Rattus norvegicus Itfg2 (Integrin alpha FG-GAP repeat containing 2)

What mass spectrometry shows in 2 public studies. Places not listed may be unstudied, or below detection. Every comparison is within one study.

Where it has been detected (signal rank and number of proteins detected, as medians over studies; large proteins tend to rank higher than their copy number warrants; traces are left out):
heart	#4600 of 6700 (1 study)
INS-1E cells	#6100 of 10000 (1 study)

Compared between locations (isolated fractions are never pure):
cytoplasm vs total lysate — Rattus norvegicus INS-1E cells — 1.5x higher (n=3)